Caenorhabditis elegans immt-2 – MICOS complex subunit MIC60-2 [Q9XXN2]

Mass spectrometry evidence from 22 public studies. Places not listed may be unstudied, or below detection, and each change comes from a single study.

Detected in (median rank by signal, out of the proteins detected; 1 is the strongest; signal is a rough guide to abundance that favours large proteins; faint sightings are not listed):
- gonad  no. 440 of 2500 (1 study)
- young adult  no. 800 of 5200 (2 studies, 620 to 980)
- whole animal  no. 980 of 5000 (3 studies, 720 to 1400)
- whole organism  no. 1200 of 4100 (6 studies, 770 to 1900)
- whole body  no. 1900 of 5200 (6 studies, 1500 to 2700)
- L4 larva  no. 2000 of 6000 (1 study)
- gravid adult  no. 1800 of 3400 (1 study)

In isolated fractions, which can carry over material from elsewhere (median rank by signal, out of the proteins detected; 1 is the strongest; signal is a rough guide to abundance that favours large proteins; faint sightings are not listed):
- whole animal, polysomes  no. 280 of 2900 (1 study)
- whole animal, insoluble fraction  no. 940 of 3900 (1 study)

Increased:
- adult day 10 vs adult day 5 — single whole adult Caenorhabditis elegans worms — 3× (n=10)
- daf-2(e1370) vs wild type, both at day 15 of adulthood — whole adult C. elegans worms — 2.6× (n=4)

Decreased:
- adult day 5 vs adult day 1 — single whole adult Caenorhabditis elegans worms — 2.8× (n=11)
- mobility class C vs mobility class A — single whole aged Caenorhabditis elegans worms — 1.6× (n=10)
- day 6 vs day 0, wild type — insoluble protein aggregates from Caenorhabditis elegans — 5.1× (n=3)
- day 5 vs day 1 of adulthood, wild type — whole adult C. elegans worms — 1.9× (n=4)
- day 15 vs day 1 of adulthood, wild type — whole adult C. elegans worms — 1.6× (n=4)
- adult day 12 vs adult day 2, both control RNAi — whole adult Caenorhabditis elegans worms fed E. coli HT115 — 1.6× (n=5)

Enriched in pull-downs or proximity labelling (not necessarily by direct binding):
- TurboID::PRG-1 pull-down vs TurboID::PIE-1 3'UTR control — TurboID proximity-labelling pull-downs from adult Caenorhabditis elegans — 3.8× (n=3)

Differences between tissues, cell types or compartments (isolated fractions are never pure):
- gonad vs intestine, tissue pooled from five worms — Caenorhabditis elegans — 14× higher (n=4)